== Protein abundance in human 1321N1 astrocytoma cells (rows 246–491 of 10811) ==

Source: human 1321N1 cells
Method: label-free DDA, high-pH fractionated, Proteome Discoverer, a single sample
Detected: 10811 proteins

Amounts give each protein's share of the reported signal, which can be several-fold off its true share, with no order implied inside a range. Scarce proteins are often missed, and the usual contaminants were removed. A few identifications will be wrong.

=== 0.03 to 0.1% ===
ABCE1
ACOT7
ACSL3
ACTR3
ADH5
AIMP2
ALCAM
ALDOA
ALDOC
ALYREF
ANP32B
ANXA6
APEX1
ARCN1
ARHGEF2
ARPC2
ATP1A1
ATP2A2
BOLA2
BUB3
C1QBP
CALM3
CALU
CAND1
CAP1
CAPN2
CAPRIN1
CAPZA1
CAPZB
CAST
CBR1
CD44
CDC37
CDC5L
CHD4
CHORDC1
CKAP5
CLIC4
CNN3
CONT_sp Gelsolin
COPA
COPB1
COPS3
CORO1C
CPNE3
CSDE1
CSPG4
CSTB
CTNNA1
CTPS1
DARS1
DDB1
DDOST
DDX1
DDX17
DDX27
DDX46
DEK
DNAJA1
DST
EEA1
EIF2A
EIF2S2
EIF3D
EIF3I
EIF3L
EIF5
ELAVL1
EPB41L2
ERP29
ETF1
FARSB
FEN1
FH
FN1
FTSJ3
FUBP1
FUBP3
FUS
G6PD
GARS1
GART
GFPT1
GLRX3
GOT1
GOT2
GSTO1
GTF2I
H2AZ2
HADHB
HCFC1
HNRNPA0
HNRNPA1
HNRNPF
HNRNPH1
HSD17B10
HSD17B4
HUWE1
HYOU1
IDH1
IPO4
IPO7
KIF5B
KPNA2
LAP3
LARS1
LGALS1
LMAN2
LMNB2
LMO7
MACROH2A1
MARS1
MAT2A
MCM2
MCM5
MCM6
MCM7
MDH1
MTA2
MYBBP1A
MYO1C
NAA15
NARS1
NASP
NCAPD2
NIBAN2
NOP2
NOP56
NUDC
NUMA1
NUP205
PABPC4
PAICS
PAK2
PARK7
PCBP2
PEBP1
PFAS
PFKM
PFKP
PGAM1
PHB1
PHB2
PLOD1
PPA1
PPM1G
PRDX2
PRDX4
PRDX5
PRPF19
PSMA1
PSMA5
PSMA6
PSMB1
PSMC2
PSMC3
PSMC4
PSMC5
PSMC6
PSMD1
PSMD13
PSMD7
PSME1
PSME3
PTBP1
PYGB
QARS1
RALY
RANBP1
RANBP2
RBM14
RCC2
RPL11
RPL13
RPL13A
RPL14
RPL15
RPL22
RPL28
RPL30
RPL36
RPL9
RPS11
RPS12
RPS16
RPS17
RPS5
RPS6
RRBP1
RTCB
SARS1
SEC31A
SERBP1
SET
SF3A1
SF3A3
SF3B3
SLC3A2
SMC1A
SMC2
SMC3
SMC4
SND1
SNRPD2
SRRM2
SRRT
SRSF1
SSB
SSRP1
STAT1
STMN1
SUPT16H
TARS1
TCOF1
THRAP3
TOMM34
TPD52L2
TPP2
TPT1
TPX2
TRIM25
TUBA1C
TUBA4A
TUBB3
TUBB6
TXLNA
TXNDC5
TYMS
U2AF2
UBA2
UBR4
UGGT1
UGP2
UPF1
UQCRC1
USP14
USP7
VDAC1
VDAC2
XPO1
XRN2
YARS1
YBX1
YWHAB
YWHAQ
ZC3H15